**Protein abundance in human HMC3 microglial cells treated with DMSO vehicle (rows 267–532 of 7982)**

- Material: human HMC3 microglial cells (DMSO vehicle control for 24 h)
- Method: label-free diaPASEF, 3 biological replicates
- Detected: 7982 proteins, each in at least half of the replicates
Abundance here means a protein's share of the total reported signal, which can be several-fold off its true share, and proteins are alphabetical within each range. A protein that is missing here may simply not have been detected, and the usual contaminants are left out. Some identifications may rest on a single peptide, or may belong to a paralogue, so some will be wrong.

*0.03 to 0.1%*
{"Gene": "ACSL4/ACSL3", "Protein name": "Long-chain-fatty-acid--CoA ligase 4"}
{"Gene": "ACTBL2", "Protein name": "Beta-actin-like protein 2"}
{"Gene": "AHCY", "Protein name": "Adenosylhomocysteinase"}
{"Gene": "AK2", "Protein name": "Adenylate kinase 2, mitochondrial"}
{"Gene": "ALDH18A1", "Protein name": "Delta-1-pyrroline-5-carboxylate synthase"}
{"Gene": "ALYREF", "Protein name": "THO complex subunit 4"}
{"Gene": "ANP32B", "Protein name": "Acidic leucine-rich nuclear phosphoprotein 32 family member B"}
{"Gene": "AP2A2/AP2A1", "Protein name": "AP-2 complex subunit alpha-2"}
{"Gene": "ARHGDIA", "Protein name": "Rho GDP-dissociation inhibitor 1"}
{"Gene": "ATAD3A", "Protein name": "ATPase family AAA domain-containing protein 3A"}
{"Gene": "ATP1A1/ATP1A3/ATP4A/…", "Protein name": "Sodium/potassium-transporting ATPase subunit alpha-1"}
{"Gene": "ATP1B3", "Protein name": "Sodium/potassium-transporting ATPase subunit beta-3"}
{"Gene": "ATP2A2/ATP2A3", "Protein name": "Sarcoplasmic/endoplasmic reticulum calcium ATPase 2"}
{"Gene": "ATP5F1C", "Protein name": "ATP synthase F(1) complex subunit gamma, mitochondrial"}
{"Gene": "ATP5F1D", "Protein name": "ATP synthase F(1) complex subunit delta, mitochondrial"}
{"Gene": "ATP5MF", "Protein name": "ATP synthase F(0) complex subunit f, mitochondrial"}
{"Gene": "ATP5PD", "Protein name": "ATP synthase peripheral stalk subunit d, mitochondrial"}
{"Gene": "BANF1", "Protein name": "Barrier-to-autointegration factor"}
{"Gene": "BCAP31", "Protein name": "B-cell receptor-associated protein 31"}
{"Gene": "BICRA", "Protein name": "BRD4-interacting chromatin-remodeling complex-associated protein"}
{"Gene": "BRIX1", "Protein name": "Ribosome biogenesis protein BRX1 homolog"}
{"Gene": "C1QBP", "Protein name": "Complement component 1 Q subcomponent-binding protein, mitochondrial"}
{"Gene": "CAPRIN1", "Protein name": "Caprin-1"}
{"Gene": "CAPZA1", "Protein name": "F-actin-capping protein subunit alpha-1"}
{"Gene": "CAVIN1", "Protein name": "Caveolae-associated protein 1"}
{"Gene": "CBX1", "Protein name": "Chromobox protein homolog 1"}
{"Gene": "CBX5/CBX3", "Protein name": "Chromobox protein homolog 5"}
{"Gene": "CCT8", "Protein name": "T-complex protein 1 subunit theta"}
{"Gene": "CD59", "Protein name": "CD59 glycoprotein"}
{"Gene": "CDC42", "Protein name": "Cell division control protein 42 homolog"}
{"Gene": "CDC5L", "Protein name": "Cell division cycle 5-like protein"}
{"Gene": "CHCHD3", "Protein name": "MICOS complex subunit MIC19"}
{"Gene": "CIRBP", "Protein name": "Cold-inducible RNA-binding protein"}
{"Gene": "CLIC1", "Protein name": "Chloride intracellular channel protein 1"}
{"Gene": "CLTCL1/CLTC", "Protein name": "Clathrin heavy chain 2"}
{"Gene": "CNPY2", "Protein name": "Protein canopy homolog 2"}
{"Gene": "CORO1C", "Protein name": "Coronin-1C"}
{"Gene": "COTL1", "Protein name": "Coactosin-like protein"}
{"Gene": "COX4I1", "Protein name": "Cytochrome c oxidase subunit 4 isoform 1, mitochondrial"}
{"Gene": "COX5A", "Protein name": "Cytochrome c oxidase subunit 5A, mitochondrial"}
{"Gene": "COX5B", "Protein name": "Cytochrome c oxidase subunit 5B, mitochondrial"}
{"Gene": "CPNE1", "Protein name": "Copine-1"}
{"Gene": "CS", "Protein name": "Citrate synthase, mitochondrial"}
{"Gene": "CSNK2B", "Protein name": "Casein kinase II subunit beta"}
{"Gene": "CSTF2", "Protein name": "Cleavage stimulation factor subunit 2"}
{"Gene": "CSTF3", "Protein name": "Cleavage stimulation factor subunit 3"}
{"Gene": "CTNNBL1", "Protein name": "Beta-catenin-like protein 1"}
{"Gene": "CTNND1", "Protein name": "Catenin delta-1"}
{"Gene": "CTSB", "Protein name": "Cathepsin B"}
{"Gene": "CYC1", "Protein name": "Cytochrome c1, heme protein, mitochondrial"}
{"Gene": "DAZAP1", "Protein name": "DAZ-associated protein 1"}
{"Gene": "DDX17", "Protein name": "Probable ATP-dependent RNA helicase DDX17"}
{"Gene": "DDX3X", "Protein name": "ATP-dependent RNA helicase DDX3X"}
{"Gene": "DDX50/DDX21", "Protein name": "ATP-dependent RNA helicase DDX50"}
{"Gene": "DEK", "Protein name": "Protein DEK"}
{"Gene": "DLST", "Protein name": "Dihydrolipoyllysine-residue succinyltransferase component of 2-oxoglutarate dehydrogenase complex, mitochondrial"}
{"Gene": "DSP", "Protein name": "Desmoplakin"}
{"Gene": "DUT", "Protein name": "Deoxyuridine 5'-triphosphate nucleotidohydrolase, mitochondrial"}
{"Gene": "ECHS1", "Protein name": "Enoyl-CoA hydratase, mitochondrial"}
{"Gene": "EEF1B2", "Protein name": "Elongation factor 1-beta"}
{"Gene": "EEF2", "Protein name": "Elongation factor 2"}
{"Gene": "EIF2S3/EIF2S3B", "Protein name": "Eukaryotic translation initiation factor 2 subunit 3"}
{"Gene": "ELAVL1", "Protein name": "ELAV-like protein 1"}
{"Gene": "EMC1", "Protein name": "ER membrane protein complex subunit 1"}
{"Gene": "ENY2", "Protein name": "Transcription and mRNA export factor ENY2"}
{"Gene": "ESYT1", "Protein name": "Extended synaptotagmin-1"}
{"Gene": "ETFA", "Protein name": "Electron transfer flavoprotein subunit alpha, mitochondrial"}
{"Gene": "FAM162A", "Protein name": "Protein FAM162A"}
{"Gene": "FARSA", "Protein name": "Phenylalanine--tRNA ligase alpha subunit"}
{"Gene": "FAU", "Protein name": "Ubiquitin-like FUBI-ribosomal protein eS30 fusion protein"}
{"Gene": "FBL", "Protein name": "rRNA 2'-O-methyltransferase fibrillarin"}
{"Gene": "FH", "Protein name": "Fumarate hydratase, mitochondrial"}
{"Gene": "FLNC", "Protein name": "Filamin-C"}
{"Gene": "FN1", "Protein name": "Fibronectin"}
{"Gene": "GLO1", "Protein name": "Lactoylglutathione lyase"}
{"Gene": "GLS", "Protein name": "Glutaminase kidney isoform, mitochondrial"}
{"Gene": "GLUD1", "Protein name": "Glutamate dehydrogenase 1, mitochondrial"}
{"Gene": "GNA11", "Protein name": "Guanine nucleotide-binding protein subunit alpha-11"}
{"Gene": "GNA12/GNA13", "Protein name": "Guanine nucleotide-binding protein subunit alpha-12"}
{"Gene": "GNAS", "Protein name": "Guanine nucleotide-binding protein G(s) subunit alpha isoforms short"}
{"Gene": "GNB1/GNB2/GNB4", "Protein name": "Guanine nucleotide-binding protein G(I)/G(S)/G(T) subunit beta-1"}
{"Gene": "GOT2", "Protein name": "Aspartate aminotransferase, mitochondrial"}
{"Gene": "GRN", "Protein name": "Progranulin"}
{"Gene": "GSTP1", "Protein name": "Glutathione S-transferase P"}
{"Gene": "H1-0", "Protein name": "Histone H1.0"}
{"Gene": "H1-10", "Protein name": "Histone H1.10"}
{"Gene": "H2AC4/H2AC11/H2AC7/…", "Protein name": "Histone H2A type 1-B/E"}
{"Gene": "HADHA", "Protein name": "Trifunctional enzyme subunit alpha, mitochondrial"}
{"Gene": "HADHB", "Protein name": "Trifunctional enzyme subunit beta, mitochondrial"}
{"Gene": "HLA-A", "Protein name": "HLA class I histocompatibility antigen, A alpha chain"}
{"Gene": "HMGB1", "Protein name": "High mobility group protein B1"}
{"Gene": "HNRNPH2", "Protein name": "Heterogeneous nuclear ribonucleoprotein H2"}
{"Gene": "HNRNPH3", "Protein name": "Heterogeneous nuclear ribonucleoprotein H3"}
{"Gene": "HSD17B10", "Protein name": "3-hydroxyacyl-CoA dehydrogenase type-2"}
{"Gene": "HSPA6", "Protein name": "Heat shock 70 kDa protein 6"}
{"Gene": "IDH3A", "Protein name": "Isocitrate dehydrogenase [NAD] subunit alpha, mitochondrial"}
{"Gene": "ILF2", "Protein name": "Interleukin enhancer-binding factor 2"}
{"Gene": "ITGA3", "Protein name": "Integrin alpha-3"}
{"Gene": "KHDRBS1", "Protein name": "KH domain-containing, RNA-binding, signal transduction-associated protein 1"}
{"Gene": "KTN1", "Protein name": "Kinectin"}
{"Gene": "LAMC1", "Protein name": "Laminin subunit gamma-1"}
{"Gene": "LMAN1", "Protein name": "Protein ERGIC-53"}
{"Gene": "LMAN2", "Protein name": "Vesicular integral-membrane protein VIP36"}
{"Gene": "LOX", "Protein name": "Protein-lysine 6-oxidase"}
{"Gene": "LRPPRC", "Protein name": "Leucine-rich PPR motif-containing protein, mitochondrial"}
{"Gene": "MAPRE1", "Protein name": "Microtubule-associated protein RP/EB family member 1"}
{"Gene": "MCAM", "Protein name": "Cell surface glycoprotein MUC18"}
{"Gene": "MCM2", "Protein name": "DNA replication licensing factor MCM2"}
{"Gene": "MCM5", "Protein name": "DNA replication licensing factor MCM5"}
{"Gene": "MCM6", "Protein name": "DNA replication licensing factor MCM6"}
{"Gene": "MCM7", "Protein name": "DNA replication licensing factor MCM7"}
{"Gene": "MKI67", "Protein name": "Proliferation marker protein Ki-67"}
{"Gene": "MLEC", "Protein name": "Malectin"}
{"Gene": "MRPL12", "Protein name": "Large ribosomal subunit protein bL12m"}
{"Gene": "MT-CO2", "Protein name": "Cytochrome c oxidase subunit 2"}
{"Gene": "MYL1/MYL3", "Protein name": "Myosin light chain 1/3, skeletal muscle isoform"}
{"Gene": "MYL9", "Protein name": "Myosin regulatory light polypeptide 9"}
{"Gene": "MYOF", "Protein name": "Myoferlin"}
{"Gene": "NACA", "Protein name": "Nascent polypeptide-associated complex subunit alpha, muscle-specific form"}
{"Gene": "NAP1L1/NAP1L4", "Protein name": "Nucleosome assembly protein 1-like 1"}
{"Gene": "NDUFAB1", "Protein name": "Acyl carrier protein, mitochondrial"}
{"Gene": "NDUFAF2", "Protein name": "NADH dehydrogenase [ubiquinone] 1 alpha subcomplex assembly factor 2"}
{"Gene": "NDUFB10", "Protein name": "NADH dehydrogenase [ubiquinone] 1 beta subcomplex subunit 10"}
{"Gene": "NDUFV2", "Protein name": "NADH dehydrogenase [ubiquinone] flavoprotein 2, mitochondrial"}
{"Gene": "NIN/RRBP1", "Protein name": "Ninein"}
{"Gene": "NME1/NME2", "Protein name": "Nucleoside diphosphate kinase A"}
{"Gene": "NME2", "Protein name": "Nucleoside diphosphate kinase B"}
{"Gene": "NOLC1", "Protein name": "Nucleolar and coiled-body phosphoprotein 1"}
{"Gene": "NOP2", "Protein name": "28S rRNA (cytosine(4447)-C(5))-methyltransferase"}
{"Gene": "NOP56", "Protein name": "Nucleolar protein 56"}
{"Gene": "NOSIP", "Protein name": "Nitric oxide synthase-interacting protein"}
{"Gene": "NTMT1", "Protein name": "N-terminal Xaa-Pro-Lys N-methyltransferase 1"}
{"Gene": "NUCB1", "Protein name": "Nucleobindin-1"}
{"Gene": "NUCB2", "Protein name": "Nucleobindin-2"}
{"Gene": "NUMA1", "Protein name": "Nuclear mitotic apparatus protein 1"}
{"Gene": "NUP54", "Protein name": "Nucleoporin p54"}
{"Gene": "NUP93", "Protein name": "Nuclear pore complex protein Nup93"}
{"Gene": "OXCT1", "Protein name": "Succinyl-CoA:3-ketoacid coenzyme A transferase 1, mitochondrial"}
{"Gene": "P4HA2", "Protein name": "Prolyl 4-hydroxylase subunit alpha-2"}
{"Gene": "PABPC1/PABPC1L", "Protein name": "Polyadenylate-binding protein 1"}
{"Gene": "PABPN1", "Protein name": "Polyadenylate-binding protein 2"}
{"Gene": "PARP1", "Protein name": "Poly [ADP-ribose] polymerase 1"}
{"Gene": "PCNA", "Protein name": "Proliferating cell nuclear antigen"}
{"Gene": "PDLIM7", "Protein name": "PDZ and LIM domain protein 7"}
{"Gene": "PGRMC1", "Protein name": "Membrane-associated progesterone receptor component 1"}
{"Gene": "PGRMC2", "Protein name": "Membrane-associated progesterone receptor component 2"}
{"Gene": "PHB2", "Protein name": "Prohibitin-2"}
{"Gene": "PPIF", "Protein name": "Peptidyl-prolyl cis-trans isomerase F, mitochondrial"}
{"Gene": "PRDX2/PRDX1", "Protein name": "Peroxiredoxin-2"}
{"Gene": "PRDX5", "Protein name": "Peroxiredoxin-5, mitochondrial"}
{"Gene": "PRPF40A", "Protein name": "Pre-mRNA-processing factor 40 homolog A"}
{"Gene": "PSAP", "Protein name": "Prosaposin"}
{"Gene": "PTBP3/PTBP1", "Protein name": "Polypyrimidine tract-binding protein 3"}
{"Gene": "PTK7", "Protein name": "Inactive tyrosine-protein kinase 7"}
{"Gene": "PTPN1", "Protein name": "Tyrosine-protein phosphatase non-receptor type 1"}
{"Gene": "PTTG1IP", "Protein name": "Pituitary tumor-transforming gene 1 protein-interacting protein"}
{"Gene": "RAB11A/RAB11B", "Protein name": "Ras-related protein Rab-11A"}
{"Gene": "RAB13/RAB15/RAB8A/…", "Protein name": "Ras-related protein Rab-13"}
{"Gene": "RAB1B", "Protein name": "Ras-related protein Rab-1B"}
{"Gene": "RAB23", "Protein name": "Ras-related protein Rab-23"}
{"Gene": "RAB2A", "Protein name": "Ras-related protein Rab-2A"}
{"Gene": "RAB7A", "Protein name": "Ras-related protein Rab-7a"}
{"Gene": "RALA/RALB", "Protein name": "Ras-related protein Ral-A"}
{"Gene": "RALYL", "Protein name": "RNA-binding Raly-like protein"}
{"Gene": "RAN", "Protein name": "GTP-binding nuclear protein Ran"}
{"Gene": "RBM14", "Protein name": "RNA-binding protein 14"}
{"Gene": "RBM8A", "Protein name": "RNA-binding protein 8A"}
{"Gene": "RHOA", "Protein name": "Transforming protein RhoA"}
{"Gene": "RPL10", "Protein name": "Large ribosomal subunit protein uL16"}
{"Gene": "RPL10A", "Protein name": "Large ribosomal subunit protein uL1"}
{"Gene": "RPL11", "Protein name": "Large ribosomal subunit protein uL5"}
{"Gene": "RPL13", "Protein name": "Large ribosomal subunit protein eL13"}
{"Gene": "RPL15", "Protein name": "Large ribosomal subunit protein eL15"}
{"Gene": "RPL17", "Protein name": "Large ribosomal subunit protein uL22"}
{"Gene": "RPL21", "Protein name": "Large ribosomal subunit protein eL21"}
{"Gene": "RPL22", "Protein name": "Large ribosomal subunit protein eL22"}
{"Gene": "RPL23A", "Protein name": "Large ribosomal subunit protein uL23"}
{"Gene": "RPL26", "Protein name": "Large ribosomal subunit protein uL24"}
{"Gene": "RPL27A", "Protein name": "Large ribosomal subunit protein uL15"}
{"Gene": "RPL29", "Protein name": "Large ribosomal subunit protein eL29"}
{"Gene": "RPL30", "Protein name": "Large ribosomal subunit protein eL30"}
{"Gene": "RPL35A", "Protein name": "Large ribosomal subunit protein eL33"}
{"Gene": "RPL36", "Protein name": "Large ribosomal subunit protein eL36"}
{"Gene": "RPL38", "Protein name": "Large ribosomal subunit protein eL38"}
{"Gene": "RPL4", "Protein name": "Large ribosomal subunit protein uL4"}
{"Gene": "RPL5", "Protein name": "Large ribosomal subunit protein uL18"}
{"Gene": "RPL7", "Protein name": "Large ribosomal subunit protein uL30"}
{"Gene": "RPL7A", "Protein name": "Large ribosomal subunit protein eL8"}
{"Gene": "RPL8", "Protein name": "Large ribosomal subunit protein uL2"}
{"Gene": "RPL9", "Protein name": "Large ribosomal subunit protein uL6"}
{"Gene": "RPS10", "Protein name": "Small ribosomal subunit protein eS10"}
{"Gene": "RPS11", "Protein name": "Small ribosomal subunit protein uS17"}
{"Gene": "RPS15", "Protein name": "Small ribosomal subunit protein uS19"}
{"Gene": "RPS16", "Protein name": "Small ribosomal subunit protein uS9"}
{"Gene": "RPS17", "Protein name": "Small ribosomal subunit protein eS17"}
{"Gene": "RPS25", "Protein name": "Small ribosomal subunit protein eS25"}
{"Gene": "RPS3", "Protein name": "Small ribosomal subunit protein uS3"}
{"Gene": "RPS6", "Protein name": "Small ribosomal subunit protein eS6"}
{"Gene": "RPS8", "Protein name": "Small ribosomal subunit protein eS8"}
{"Gene": "RUVBL1", "Protein name": "RuvB-like 1"}
{"Gene": "S100A11", "Protein name": "Protein S100-A11"}
{"Gene": "S100A6", "Protein name": "Protein S100-A6"}
{"Gene": "SCO1", "Protein name": "Protein SCO1 homolog, mitochondrial"}
{"Gene": "SCP2", "Protein name": "Sterol carrier protein 2"}
{"Gene": "SEC11A", "Protein name": "Signal peptidase complex catalytic subunit SEC11A"}
{"Gene": "SEC22B", "Protein name": "Vesicle-trafficking protein SEC22b"}
{"Gene": "SERBP1", "Protein name": "SERPINE1 mRNA-binding protein 1"}
{"Gene": "SF1", "Protein name": "Splicing factor 1"}
{"Gene": "SF3B1", "Protein name": "Splicing factor 3B subunit 1"}
{"Gene": "SF3B2", "Protein name": "Splicing factor 3B subunit 2"}
{"Gene": "SF3B3", "Protein name": "Splicing factor 3B subunit 3"}
{"Gene": "SF3B5", "Protein name": "Splicing factor 3B subunit 5"}
{"Gene": "SF3B6", "Protein name": "Splicing factor 3B subunit 6"}
{"Gene": "SFXN1", "Protein name": "Sideroflexin-1"}
{"Gene": "SHMT2", "Protein name": "Serine hydroxymethyltransferase, mitochondrial"}
{"Gene": "SLC1A5", "Protein name": "Neutral amino acid transporter B(0)"}
{"Gene": "SLC2A1", "Protein name": "Solute carrier family 2, facilitated glucose transporter member 1"}
{"Gene": "SLC3A2", "Protein name": "Amino acid transporter heavy chain SLC3A2"}
{"Gene": "SLC7A5", "Protein name": "Large neutral amino acids transporter small subunit 1"}
{"Gene": "SLIRP", "Protein name": "SRA stem-loop-interacting RNA-binding protein, mitochondrial"}
{"Gene": "SMARCE1", "Protein name": "SWI/SNF-related matrix-associated actin-dependent regulator of chromatin subfamily E member 1"}
{"Gene": "SNAP23", "Protein name": "Synaptosomal-associated protein 23"}
{"Gene": "SNRNP70", "Protein name": "U1 small nuclear ribonucleoprotein 70 kDa"}
{"Gene": "SNRPA1", "Protein name": "U2 small nuclear ribonucleoprotein A'"}
{"Gene": "SNRPD3", "Protein name": "Small nuclear ribonucleoprotein Sm D3"}
{"Gene": "SNU13", "Protein name": "NHP2-like protein 1"}
{"Gene": "SPARC", "Protein name": "SPARC"}
{"Gene": "SPCS2", "Protein name": "Signal peptidase complex subunit 2"}
{"Gene": "SPTAN1", "Protein name": "Spectrin alpha chain, non-erythrocytic 1"}
{"Gene": "SPTBN1", "Protein name": "Spectrin beta chain, non-erythrocytic 1"}
{"Gene": "SRP14", "Protein name": "Signal recognition particle 14 kDa protein"}
{"Gene": "SRP9", "Protein name": "Signal recognition particle 9 kDa protein"}
{"Gene": "SRSF4/SRSF6", "Protein name": "Serine/arginine-rich splicing factor 4"}
{"Gene": "SSBP1", "Protein name": "Single-stranded DNA-binding protein, mitochondrial"}
{"Gene": "SSRP1", "Protein name": "FACT complex subunit SSRP1"}
{"Gene": "STMN1", "Protein name": "Stathmin"}
{"Gene": "SUPT16H", "Protein name": "FACT complex subunit SPT16"}
{"Gene": "SYNCRIP", "Protein name": "Heterogeneous nuclear ribonucleoprotein Q"}
{"Gene": "TAGLN", "Protein name": "Transgelin"}
{"Gene": "TFRC", "Protein name": "Transferrin receptor protein 1"}
{"Gene": "TIMM13", "Protein name": "Mitochondrial import inner membrane translocase subunit Tim13"}
{"Gene": "TKT", "Protein name": "Transketolase"}
{"Gene": "TMCO1", "Protein name": "Calcium load-activated calcium channel"}
{"Gene": "TMED4/TMED9", "Protein name": "Transmembrane emp24 domain-containing protein 4"}
{"Gene": "TMEM109", "Protein name": "Voltage-gated monoatomic cation channel TMEM109"}
{"Gene": "TMSB4X", "Protein name": "Thymosin beta-4"}
{"Gene": "TMX1", "Protein name": "Thioredoxin-related transmembrane protein 1"}
{"Gene": "TOMM22", "Protein name": "Mitochondrial import receptor subunit TOM22 homolog"}
{"Gene": "TOMM40", "Protein name": "Mitochondrial import receptor subunit TOM40 homolog"}
{"Gene": "TOMM70", "Protein name": "Mitochondrial import receptor subunit TOM70"}
{"Gene": "TOP2A", "Protein name": "DNA topoisomerase 2-alpha"}
{"Gene": "TOR1AIP1", "Protein name": "Torsin-1A-interacting protein 1"}
{"Gene": "TPD52L2", "Protein name": "Tumor protein D54"}
{"Gene": "TRA2B", "Protein name": "Transformer-2 protein homolog beta"}
{"Gene": "TRAP1", "Protein name": "Heat shock protein 75 kDa, mitochondrial"}
{"Gene": "TUBB2A/TUBB2B", "Protein name": "Tubulin beta-2A chain"}
{"Gene": "TUBB3/TUBB6", "Protein name": "Tubulin beta-3 chain"}
{"Gene": "TXN", "Protein name": "Thioredoxin"}
{"Gene": "UBE2V1", "Protein name": "Ubiquitin-conjugating enzyme E2 variant 1"}
{"Gene": "UCHL1", "Protein name": "Ubiquitin carboxyl-terminal hydrolase isozyme L1"}
{"Gene": "UGGT1", "Protein name": "UDP-glucose:glycoprotein glucosyltransferase 1"}
{"Gene": "UQCRC1", "Protein name": "Cytochrome b-c1 complex subunit 1, mitochondrial"}
{"Gene": "UQCRH", "Protein name": "Cytochrome b-c1 complex subunit 6, mitochondrial"}
{"Gene": "VDAC3", "Protein name": "Non-selective voltage-gated ion channel VDAC3"}
{"Gene": "YWHAG", "Protein name": "14-3-3 protein gamma"}
{"Gene": "ZYX", "Protein name": "Zyxin"}